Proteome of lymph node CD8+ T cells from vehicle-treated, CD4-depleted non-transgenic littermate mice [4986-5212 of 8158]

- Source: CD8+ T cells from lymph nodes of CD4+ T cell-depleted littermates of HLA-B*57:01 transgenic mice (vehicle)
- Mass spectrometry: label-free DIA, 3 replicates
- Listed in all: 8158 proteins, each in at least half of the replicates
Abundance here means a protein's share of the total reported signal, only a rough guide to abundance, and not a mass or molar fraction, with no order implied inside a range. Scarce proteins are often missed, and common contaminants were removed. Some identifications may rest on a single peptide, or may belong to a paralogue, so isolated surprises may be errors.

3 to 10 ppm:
Adh1; Adrm1; Aff3; Agpat2; Akirin2; Amacr; Ankrd52; Ankzf1; Ap5b1; Apoe; Ascc2; Asnsd1; Atad1; Atf1; Atl2; Atp6ap2; Bach1.
Basp1; Bcl2l1; Bloc1s3; Bloc1s4; Bloc1s5; Bnip3l; C4b; Caap1; Ccdc50; Ccdc92; Cd22; Cd72; Cdca7l; Cenatac; Cenpu; Cep44; Cfap36.
Chd5; Chm; Ciao3; Clasrp; Clp1; Cog6; Col1a1; Commd5; Coq10b; Cryz; Ctnna1; Ctso; Cyb5d2; Cyb5r4; Cyp51a1; Dalrd3; Dctn6.
Dcun1d2; Dennd1b; Dera; Dicer1; Dlg1; Dohh; Dpy19l3; Eif2s3y; Eif4enif1; Elovl1; Eomes; Eral1; Exoc6; Fam118b; Fam120b; Fam210b; Fam3a.
Fbxo4; Foxo3; Gabarapl2; Galns; Galnt10; Gata3; Gfod2; Golph3l; Gopc; Gpr171; Gtf2h5; Gucy2c; H2-Eb1; Haus2; Hbs1l; Helz; Hk2.
Hus1; Icos; Ikzf2; Il27ra; Il6st; Inpp4a; Itm2b; Itpk1; Kdelr3; Kdm2b; Kdm7a; Kiaa0753; Klhl25; Kmt2c; Kxd1; Lad1; Limk1.
Lin37; Llgl2; Lpo; Lrrc41; Lysmd2; Mafg; Malsu1; Matk; Mcrs1; Med6; Med8; Mettl23; Mga; Micos10; Mkln1; Mknk1; Mms22l.
Mrpl20; Mrtfa; Mtmr4; Mtrr; Mturn; Nadk; Napsa; Narf; Ncapd3; Ngdn; Notch2; Nrde2; Nucks1; Nudt5; Nudt6; Nxn; Oasl1.
Oasl2; Ogfod1; Oxct2b/Oxct2a; P2rx4; Paox; Parp4; Pcmtd1; Pcmtd2; Pdcd7; Pex1; Pex10; Pex16; Phactr4; Phka2; Pias4; Pik3r5; Pmvk.
Pot1; Ppfibp1; Prdm10; Prpf18; Psma8; Psmd10; Ptpn23; Pts; Q3TTL0 (Uncharacterized protein C3orf38 homolog); Q810N5 (Uncharacterized protein C12orf60 homolog); Qrsl1; Ranbp10; Rcc1l; Rex1bd; Rlim; Rrad; S1pr1.
Saraf; Sde2; Sdhaf1; Serf2; Serinc3; Shkbp1; Skap2; Slain1; Slc14a1; Slc1a5; Slc25a17; Slc25a30; Slc25a45; Slc27a1; Slc29a1; Smarcad1; Smim11.
Snx4; Spata6; Spred2; Srpk2; Stau1; Strbp; Sumf2; Swap70; Sytl3; Tbrg1; Tbx21; Tefm; Tfb1m; Tfeb; Tiam1; Tmem161a; Tmem41b.
Tpst2; Traf6; Trex1; Trim59; Tsc2; Tspyl1; Tubgcp5; Txnip; Tyw1; Ubash3b; Ubr3; Ung; Vav3; Vps25; Wdr83; Wipi2; Zc3h12d.
Zcchc7; Zfp26; Zfx; Znf106; Znf787; Znhit6.